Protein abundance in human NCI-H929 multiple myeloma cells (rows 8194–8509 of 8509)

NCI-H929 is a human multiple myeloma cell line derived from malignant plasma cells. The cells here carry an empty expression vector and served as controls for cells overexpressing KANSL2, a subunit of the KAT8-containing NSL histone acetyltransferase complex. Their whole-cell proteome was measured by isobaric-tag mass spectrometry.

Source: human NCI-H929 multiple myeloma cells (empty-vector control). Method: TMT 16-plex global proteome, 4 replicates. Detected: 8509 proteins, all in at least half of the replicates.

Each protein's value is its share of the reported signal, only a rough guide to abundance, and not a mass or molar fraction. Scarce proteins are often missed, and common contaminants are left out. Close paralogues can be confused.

Zinc finger protein 394 (ZNF394): 4.1 ppm; Proheparin-binding EGF-like growth factor (HBEGF): 4.1 ppm; E3 ubiquitin-protein ligase RNF135 (RNF135): 4.1 ppm; Actin-binding protein WASF1 (WASF1): 4.1 ppm; Cationic amino acid transporter 2 (SLC7A2): 4.1 ppm; Etoposide-induced protein 2.4 homolog (EI24): 4.1 ppm; Zinc finger and BTB domain-containing protein 44 (ZBTB44): 4.1 ppm; Protein MANBAL (MANBAL): 4 ppm; Nuclear apoptosis-inducing factor 1 (NAIF1): 4 ppm; BTB/POZ domain-containing protein 7 (BTBD7): 4 ppm; Zinc finger and BTB domain-containing protein 39 (ZBTB39): 4 ppm; Class E basic helix-loop-helix protein 41 (BHLHE41): 4 ppm; Synaptotagmin-1 (SYT1): 4 ppm; Chromobox protein homolog 7 (CBX7): 4 ppm; Ras-related C3 botulinum toxin substrate 3 (RAC3): 4 ppm; Membrane protein BRI3 (BRI3): 4 ppm; G1/S-specific cyclin-D2 (A0A6Q8PFP0): 4 ppm; Mitochondrial import inner membrane translocase subunit Tim22 (TIMM22): 4 ppm; Zinc finger protein 3 (ZNF3): 4 ppm; Transmembrane protein 143 (TMEM143): 4 ppm; TNFAIP3-interacting protein 2 (TNIP2): 4 ppm; Ciliary rootlet coiled-coil protein 2 (CROCC2): 4 ppm; Calcipressin-3 (RCAN3): 4 ppm; Nicotinamide riboside kinase 1 (NMRK1): 4 ppm; Tumor protein p53-inducible nuclear protein 2 (TP53INP2): 4 ppm; Ubiquitin domain-containing protein 1 (UBTD1/UBTD2): 4 ppm; Alpha-1-syntrophin (SNTA1): 4 ppm; Neural cell adhesion molecule 2 (NCAM2): 4 ppm.
D-glucuronyl C5-epimerase (GLCE): 4 ppm; cAMP-dependent protein kinase inhibitor gamma (PKIG): 3.9 ppm; Oligosaccharyltransferase complex subunit OSTC (OSTC): 3.9 ppm; Metallophosphoesterase MPPED2 (MPPED2/MPPED1): 3.9 ppm; Glypican-6 (GPC6): 3.9 ppm; Peroxisome assembly protein 26 (PEX26): 3.9 ppm; Cyclin-D1-binding protein 1 (CCNDBP1): 3.9 ppm; Phosphatidylinositol-3,5-bisphosphate 3-phosphatase MTMR4 (MTMR4): 3.9 ppm; CD82 antigen (CD82): 3.9 ppm; DnaJ homolog subfamily C member 15 (DNAJC15): 3.9 ppm; Centrosomal protein of 68 kDa (CEP68): 3.9 ppm; Mannose-P-dolichol utilization defect 1 protein (MPDU1): 3.9 ppm; Alpha-actinin-2 (ACTN2): 3.9 ppm; Zinc finger protein 383 (ZNF383): 3.9 ppm; Zinc finger protein 709 (ZNF709): 3.8 ppm; Transcription factor 4 (TCF4): 3.8 ppm; Probable dolichyl pyrophosphate Glc1Man9GlcNAc2 alpha-1,3-glucosyltransferase (ALG8): 3.8 ppm; Zinc finger protein 813 (ZNF813/ZNF765): 3.8 ppm; Excitatory amino acid transporter 1 (SLC1A3): 3.8 ppm; Zinc finger protein 236 (ZNF236): 3.8 ppm; Zinc finger and BTB domain-containing protein 47 (ZBTB47): 3.8 ppm; Ribonuclease H1 (RNASEH1): 3.8 ppm; E3 ubiquitin-protein ligase DZIP3 (DZIP3): 3.8 ppm; Cilia- and flagella-associated protein 100 (CFAP100): 3.8 ppm; GDP-fucose protein O-fucosyltransferase 4 (FUT11): 3.7 ppm; G1/S-specific cyclin-E1 (CCNE1): 3.7 ppm; Zinc finger protein 529 (ZNF529/WDR75): 3.7 ppm; SEC14 domain and spectrin repeat-containing protein 1 (SESTD1): 3.7 ppm.
Geranylgeranyl transferase type-2 subunit beta (RABGGTB): 3.7 ppm; Apoptosis regulator Bcl-2 (BCL2): 3.7 ppm; G protein-coupled receptor kinase 5 (GRK5): 3.7 ppm; N-acetylglutamate synthase, mitochondrial (NAGS): 3.7 ppm; Transgelin (TAGLN): 3.7 ppm; Zinc finger protein 823 (ZNF823): 3.6 ppm; Cbp/p300-interacting transactivator 2 (CITED2): 3.6 ppm; Small integral membrane protein 26 (SMIM26): 3.6 ppm; Kelch repeat and BTB domain-containing protein 7 (KBTBD7/KBTBD6): 3.6 ppm; Sorbin and SH3 domain-containing protein 2 (SORBS2): 3.6 ppm; NADH dehydrogenase [ubiquinone] 1 subunit C1, mitochondrial (NDUFC1): 3.6 ppm; DALR anticodon-binding domain-containing protein 3 (DALRD3): 3.6 ppm; NAD-capped RNA hydrolase NUDT12 (NUDT12): 3.5 ppm; Dual specificity protein kinase CLK4 (CLK4): 3.5 ppm; UL16-binding protein 3 (ULBP3): 3.5 ppm; S-adenosylmethionine decarboxylase proenzyme (AMD1): 3.5 ppm; Bombesin receptor-activated protein C6orf89 (C6orf89): 3.5 ppm; Zinc finger protein 250 (ZNF250): 3.5 ppm; Mitochondrial dicarboxylate carrier (SLC25A10): 3.5 ppm; Sentrin-specific protease 8 (SENP8): 3.5 ppm; Nephronectin (NPNT): 3.5 ppm; Fibronectin type III domain-containing protein 1 (FNDC1): 3.5 ppm; Ankyrin repeat and EF-hand domain-containing protein 1 (ANKEF1): 3.5 ppm; Zinc finger protein 446 (ZNF446): 3.5 ppm; Small integral membrane protein 13 (SMIM13): 3.5 ppm; ICOS ligand (ICOSLG): 3.5 ppm; Cysteine-rich motor neuron 1 protein (CRIM1): 3.5 ppm; 2'-5'-oligoadenylate synthase 3 (OAS3): 3.5 ppm.
Ankyrin repeat and SOCS box protein 2 (ASB2): 3.5 ppm; Centromere protein X (CENPX): 3.5 ppm; Pleckstrin homology domain-containing family O member 1 (PLEKHO1): 3.5 ppm; Post-GPI attachment to proteins factor 6 (PGAP6): 3.5 ppm; Doublesex- and mab-3-related transcription factor 1 (DMRT1): 3.4 ppm; Tubulin beta-3 chain (TUBB3): 3.4 ppm; Eukaryotic translation initiation factor 4E-binding protein 3 (EIF4EBP3): 3.4 ppm; Tectonic-3 (TCTN3): 3.4 ppm; Antiviral innate immune response receptor RIG-I (RIGI): 3.4 ppm; Dendrin (DDN): 3.4 ppm; Zinc finger and SCAN domain-containing protein 5A (ZSCAN5A): 3.4 ppm; DNA repair protein RAD51 homolog 3 (RAD51C): 3.4 ppm; Small ribosomal subunit protein uS14m (MRPS14): 3.4 ppm; T-cell surface glycoprotein CD8 beta chain (CD8B/CD8B2): 3.3 ppm; Zinc finger protein 44 (ZNF44): 3.3 ppm; Dual specificity mitogen-activated protein kinase kinase 5 (MAP2K5): 3.3 ppm; Transmembrane and ubiquitin-like domain-containing protein 2 (TMUB2): 3.3 ppm; Cell division cycle-associated protein 7 (CDCA7): 3.3 ppm; Ephrin type-A receptor 4 (EPHA4): 3.3 ppm; Dynein axonemal light chain 1 (DNAL1): 3.3 ppm; Creatine kinase S-type, mitochondrial (CKMT2): 3.3 ppm; Transmembrane and coiled-coil domain-containing protein 6 (TMCO6): 3.3 ppm; Insulin-induced gene 1 protein (INSIG1): 3.3 ppm; Ankyrin repeat domain-containing protein SOWAHC (SOWAHC): 3.3 ppm; Vang-like protein 1 (VANGL1): 3.3 ppm; Protein ABHD13 (ABHD13): 3.3 ppm; PDZ domain-containing protein 11 (PDZD11): 3.3 ppm; Cyclin-dependent kinase 2-associated protein 1 (CDK2AP1/CDK2AP2): 3.2 ppm.
Pleckstrin homology domain-containing family A member 5 (PLEKHA5): 3.2 ppm; Leucine-rich repeat serine/threonine-protein kinase 1 (LRRK1): 3.2 ppm; Zinc finger protein 746 (ZNF746): 3.2 ppm; Protein FAM222B (FAM222B): 3.2 ppm; ProSAAS (PCSK1N): 3.2 ppm; Protein OSCP1 (OSCP1): 3.2 ppm; Max-like protein X (MLX): 3.1 ppm; Protein phosphatase 1D (PPM1D): 3.1 ppm; Bifunctional heparan sulfate N-deacetylase/N-sulfotransferase 2 (NDST2): 3.1 ppm; Palmitoyltransferase ZDHHC21 (ZDHHC21): 3.1 ppm; Disintegrin and metalloproteinase domain-containing protein 23 (ADAM23): 3.1 ppm; Cyclin-dependent kinase inhibitor 3 (CDKN3): 3.1 ppm; Zinc finger protein 430 (ZNF430): 3.1 ppm; Zinc finger protein 566 (ZNF566): 3.1 ppm; DnaJ homolog subfamily B member 4 (DNAJB4): 3.1 ppm; Zinc finger protein 277 (ZNF277): 3 ppm; Multimerin-2 (MMRN2): 3 ppm; Protein KIBRA (WWC1): 3 ppm; NUAK family SNF1-like kinase 1 (NUAK1): 3 ppm; CMP-N-acetylneuraminate-beta-galactosamide-alpha-2,3-sialyltransferase 2 (ST3GAL2): 3 ppm; Nucleoside diphosphate phosphatase ENTPD5 (ENTPD5): 3 ppm; N-acetylglucosaminyl-phosphatidylinositol de-N-acetylase (PIGL): 3 ppm; Ankyrin repeat and SOCS box protein 3 (ASB3): 3 ppm; Bublin coiled-coil protein (BBLN): 3 ppm; Protease-associated domain-containing protein 1 (PRADC1): 3 ppm; U6 snRNA-associated Sm-like protein LSm3 (LSM3): 3 ppm; Hepatocyte nuclear factor 1-beta (HNF1B): 2.9 ppm; Sodium/hydrogen exchanger 9 (SLC9A9): 2.9 ppm.
Laminin subunit alpha-5 (LAMA5): 2.9 ppm; Carbonic anhydrase-related protein 10 (CA10): 2.9 ppm; Serine/threonine-protein phosphatase 2A 56 kDa regulatory subunit beta isoform (PPP2R5B): 2.9 ppm; Fascin (FSCN1): 2.9 ppm; Protein N-terminal glutamine amidohydrolase (NTAQ1): 2.9 ppm; Solute carrier organic anion transporter family member 3A1 (SLCO3A1): 2.9 ppm; Acyltransferase PGAP2 (PGAP2): 2.8 ppm; Protein Mis18-beta (OIP5): 2.8 ppm; Nuclear receptor subfamily 4immunitygroup A member 1 (NR4A1): 2.8 ppm; Zinc finger MYM-type protein 6 (ZMYM6): 2.8 ppm; Lysine-specific demethylase 6B (KDM6B): 2.8 ppm; Uncharacterized protein C1orf159 (C1orf159): 2.8 ppm; SAC3 domain-containing protein 1 (SAC3D1): 2.8 ppm; Terminal nucleotidyltransferase 4A (TENT4A): 2.8 ppm; Docking protein 2 (DOK2): 2.8 ppm; Zinc finger protein 76 (ZNF76): 2.7 ppm; Chondrolectin (CHODL): 2.7 ppm; Cyclin-dependent kinase 10 (CDK10): 2.7 ppm; Small ribosomal subunit protein uS3m (MRPS24): 2.7 ppm; SLIT and NTRK-like protein 4 (SLITRK4): 2.7 ppm; JmjC domain-containing protein 8 (JMJD8): 2.7 ppm; Protein YAE1 homolog (YAE1): 2.7 ppm; Hepatocyte nuclear factor 3-gamma (FOXA3/FOXA1): 2.7 ppm; F-box/LRR-repeat protein 19 (FBXL19): 2.7 ppm; BTB/POZ domain-containing protein 9 (BTBD9): 2.7 ppm; Transmembrane protein 132A (TMEM132A): 2.7 ppm; CMRF35-like molecule 8 (CD300A): 2.6 ppm; Lysine-specific demethylase 7A (KDM7A): 2.6 ppm.
Exostosin-like 3 (EXTL3): 2.6 ppm; CKLF-like MARVEL transmembrane domain-containing protein 6 (CMTM6): 2.6 ppm; LETM1 domain-containing protein LETM2, mitochondrial (LETM2): 2.6 ppm; NADH-ubiquinone oxidoreductase chain 5 (MT-ND5): 2.6 ppm; Protein GREB1 (GREB1): 2.6 ppm; Zinc finger protein 703 (ZNF703): 2.6 ppm; BTB/POZ domain-containing protein KCTD6 (KCTD6): 2.6 ppm; ATPase SWSAP1 (SWSAP1): 2.6 ppm; Protein Jade-3 (JADE3): 2.5 ppm; Protein Shroom2 (SHROOM2): 2.5 ppm; Bone morphogenetic protein 7 (BMP7): 2.5 ppm; Transmembrane protein 186 (TMEM186): 2.5 ppm; Protein unc-119 homolog A (UNC119): 2.5 ppm; GRB2-associated and regulator of MAPK protein 1 (GAREM1): 2.4 ppm; Zinc finger protein 121 (ZNF121): 2.4 ppm; Histone-lysine N-methyltransferase KMT5C (KMT5C): 2.4 ppm; Profilin-3 (PFN3): 2.4 ppm; Zinc finger protein 101 (ZNF101): 2.4 ppm; Putative zinc finger protein 730 (ZNF730): 2.4 ppm; Zinc finger protein 576 (ZNF576): 2.4 ppm; SNF-related serine/threonine-protein kinase (SNRK): 2.4 ppm; Synaptotagmin-like protein 3 (SYTL3): 2.3 ppm; Peptidyl-prolyl cis-trans isomerase FKBP14 (FKBP14): 2.3 ppm; Solute carrier family 35 member B1 (SLC35B1): 2.3 ppm; Katanin-interacting protein (KATNIP): 2.3 ppm; Serine/threonine-protein kinase 16 (STK16): 2.3 ppm; TLC domain-containing protein 3A (TLCD3A): 2.3 ppm; Protein FAM83D (FAM83D): 2.3 ppm.
Four and a half LIM domains protein 3 (FHL3): 2.3 ppm; Acid sphingomyelinase-like phosphodiesterase 3b (SMPDL3B): 2.3 ppm; POU class 2 homeobox associating factor 3 (POU2AF3): 2.3 ppm; Formin-like protein 3 (FMNL3): 2.3 ppm; Protein Wnt-10b (WNT10B): 2.2 ppm; DNA-binding protein inhibitor ID-2 (ID2): 2.2 ppm; M-phase inducer phosphatase 2 (CDC25B): 2.2 ppm; Adhesion G protein-coupled receptor A3 (ADGRA3): 2.2 ppm; Probable ribonuclease ZC3H12C (ZC3H12C): 2.2 ppm; Prolyl 3-hydroxylase 3 (P3H3): 2.2 ppm; B-cell linker protein (BLNK): 2.2 ppm; Zinc finger protein 700 (ZNF700): 2.1 ppm; Zinc finger and BTB domain-containing protein 37 (ZBTB37): 2.1 ppm; Cyclin-dependent kinase 19 (CDK19): 2.1 ppm; TBC1 domain family member 8 (TBC1D8): 2.1 ppm; Myosin-3 (MYH3): 2.1 ppm; 25-hydroxyvitamin D-1 alpha hydroxylase, mitochondrial (CYP27B1): 2.1 ppm; E3 ubiquitin-protein ligase TRIM23 (TRIM23): 2.1 ppm; Zinc finger protein 764 (ZNF764/ZNF747): 2.1 ppm; POM121 and ZP3 fusion protein (POMZP3): 2.1 ppm; NADH dehydrogenase (ubiquinone) complex I, assembly factor 6 (NDUFAF6): 2.1 ppm; RNA pseudouridylate synthase domain-containing protein 1 (RPUSD1): 2.1 ppm; NADH-ubiquinone oxidoreductase chain 4 (MT-ND4): 2 ppm; G-protein coupled receptor family C group 5 member D (GPRC5D): 2 ppm; Chromatin accessibility complex protein 1 (CHRAC1): 2 ppm; Platelet-derived growth factor C (PDGFC): 2 ppm; Urokinase plasminogen activator surface receptor (PLAUR): 2 ppm; Metal transporter CNNM2 (CNNM2): 2 ppm.
Tigger transposable element-derived protein 1 (TIGD1): 2 ppm; Glycoprotein endo-alpha-1,2-mannosidase-like protein (MANEAL): 2 ppm; Histone deacetylase 8 (HDAC8): 1.9 ppm; Alpha-2,8-sialyltransferase 8B (ST8SIA2): 1.9 ppm; Proline-rich transmembrane protein 3 (PRRT3): 1.9 ppm; Leucine-rich repeat neuronal protein 1 (LRRN1): 1.8 ppm; Tumor protein p53-inducible protein 11 (TP53I11): 1.8 ppm; Pro-neuregulin-2, membrane-bound isoform (NRG2): 1.8 ppm; Solute carrier family 2, facilitated glucose transporter member 8 (SLC2A8): 1.8 ppm; Zinc finger protein 589 (ZNF589): 1.8 ppm; Kelch-like protein 36 (KLHL36): 1.8 ppm; Zinc fingers and homeoboxes protein 1, isoform 2 (ZHX1-C8orf76/C8orf76): 1.8 ppm; BOS complex subunit TMEM147 (TMEM147): 1.8 ppm; C-type lectin domain family 7 member A (CLEC7A): 1.7 ppm; Structural maintenance of chromosomes protein 1B (SMC1B): 1.7 ppm; Actin-binding protein WASF3 (WASF3): 1.7 ppm; Coenzyme Q-binding protein COQ10 homolog B, mitochondrial (COQ10B): 1.7 ppm; Transcription factor E2F8 (E2F8): 1.7 ppm; Protein bassoon (BSN): 1.7 ppm; Heparan-sulfate 6-O-sulfotransferase 2 (HS6ST2): 1.7 ppm; Protein zyg-11 homolog A (ZYG11A): 1.7 ppm; Anaphase-promoting complex subunit 11 (ANAPC11): 1.7 ppm; Protein orai-2 (ORAI2): 1.7 ppm; TSC22 domain family protein 2 (TSC22D2): 1.6 ppm; Disabled homolog 2 (DAB2): 1.6 ppm; Inositol-3-phosphate synthase 1 (ISYNA1): 1.6 ppm; ADP-ribose glycohydrolase MACROD2 (MACROD2): 1.6 ppm; Multiple epidermal growth factor-like domains protein 9 (MEGF9): 1.6 ppm.
Translocator protein (TSPO): 1.5 ppm; Heme oxygenase 1 (HMOX1): 1.4 ppm; Thiamine transporter 1 (SLC19A2): 1.4 ppm; RING finger protein 122 (RNF122): 1.4 ppm; Ubiquinol-cytochrome-c reductase complex assembly factor 3 (UQCC3): 1.4 ppm; 1-acylglycerol-3-phosphate O-acyltransferase ABHD5 (ABHD5): 1.4 ppm; Spermatogenesis-associated protein 2-like protein (SPATA2L): 1.4 ppm; Phospholipase D2 (PLD2): 1.4 ppm; UPF0561 protein C2orf68 (C2orf68): 1.3 ppm; Voltage-gated inwardly rectifying potassium channel KCNH3 (KCNH3): 1.3 ppm; 7-methylguanosine phosphate-specific 5'-nucleotidase (NT5C3B): 1.3 ppm; Zinc finger and BTB domain-containing protein 12 (ZBTB12): 1.3 ppm; Bcl-2-binding component 3, isoforms 1/2 (BBC3): 1.3 ppm; Protein FAM234B (FAM234B): 1.3 ppm; ATP synthase subunit C lysine N-methyltransferase (ATPSCKMT): 1.3 ppm; Overexpressed in colon carcinoma 1 protein (OCC1): 1.3 ppm; AP-4 complex subunit sigma-1 (AP4S1): 1.3 ppm; DNA-dependent metalloprotease SPRTN (SPRTN): 1.2 ppm; Zinc finger and SCAN domain-containing protein 25 (ZSCAN25): 1.2 ppm; RAS guanyl-releasing protein 2 (RASGRP2): 1.2 ppm; Guanylate-binding protein 1 (GBP1): 1.2 ppm; Kelch-like protein 12 (KLHL12): 1.2 ppm; Androgen-induced gene 1 protein (AIG1): 1.2 ppm; Complexin-1 (CPLX1): 1.2 ppm; Single-strand DNA endonuclease ASTE1 (ASTE1): 1.1 ppm; Protein SFI1 homolog (SFI1): 1.1 ppm; Interferon-induced transmembrane protein 2 (IFITM2): 1.1 ppm; U6 snRNA phosphodiesterase 1 (USB1): 1.1 ppm.
Bifunctional peptidase and (3S)-lysyl hydroxylase JMJD7 (JMJD7/PLA2G4B): 1.1 ppm; Circadian locomoter output cycles protein kaput (CLOCK/NPAS2): 1.1 ppm; Transcription elongation factor A N-terminal and central domain-containing protein 2 (TCEANC2): 1 ppm; Rho-related GTP-binding protein RhoC (RHOC): 1 ppm; Solute carrier family 52, riboflavin transporter, member 2 (SLC52A2): 1 ppm; Alpha/beta hydrolase domain-containing protein 17A (ABHD17A): 1 ppm; Talin rod domain-containing protein 1 (TLNRD1): 0.99 ppm; Guanine nucleotide-binding protein G(I)/G(S)/G(O) subunit gamma-12 (GNG12): 0.97 ppm; ATP synthase F(0) complex subunit a (MT-ATP6): 0.94 ppm; DNA-directed RNA polymerases I, II, and III subunit RPABC4 (POLR2K): 0.94 ppm; Probable palmitoyltransferase ZDHHC24 (ZDHHC24): 0.93 ppm; Lysosomal-associated transmembrane protein 5 (LAPTM5): 0.93 ppm; Leucine-rich repeat and fibronectin type III domain-containing protein 1 (LRFN1): 0.9 ppm; Serine/threonine-protein kinase pim-1 (PIM1): 0.9 ppm; KN motif and ankyrin repeat domain-containing protein 3 (KANK3): 0.9 ppm; SH3 domain-binding protein 5 (SH3BP5): 0.85 ppm; Thyrotropin receptor (TSHR): 0.85 ppm; N(G),N(G)-dimethylarginine dimethylaminohydrolase 1 (DDAH1): 0.84 ppm; Ankyrin repeat domain-containing protein 22 (ANKRD22): 0.82 ppm; Neural proliferation differentiation and control protein 1 (NPDC1): 0.82 ppm; Intraflagellar transport protein 20 homolog (IFT20): 0.81 ppm; Melanoma-associated antigen B17 (MAGEB17): 0.8 ppm; Carbohydrate sulfotransferase 7 (CHST7): 0.73 ppm; Gap junction alpha-1 protein (GJA1): 0.71 ppm; Rho-related BTB domain-containing protein 3 (RHOBTB3): 0.7 ppm; E3 ubiquitin-protein ligase SMURF2 (SMURF2/SMURF1): 0.64 ppm; Enkurin domain-containing protein 1 (ENKD1): 0.63 ppm; WD repeat and FYVE domain-containing protein 2 (WDFY2): 0.6 ppm.
G1/S-specific cyclin-E2 (CCNE2): 0.52 ppm; Transcription factor 19 (TCF19): 0.52 ppm; Centriolar and ciliogenesis-associated protein HYLS1 (HYLS1): 0.43 ppm; 1-phosphatidylinositol 4,5-bisphosphate phosphodiesterase delta-3 (PLCD3): 0.27 ppm; Protein disulfide-isomerase A2 (PDIA2): 0.27 ppm; Serine/threonine-protein kinase ULK4 (ULK4): 0.26 ppm; Ankyrin repeat and SOCS box protein 13 (ASB13): 0.22 ppm; NEDD4 family-interacting protein 2 (NDFIP2): 0.04 ppm.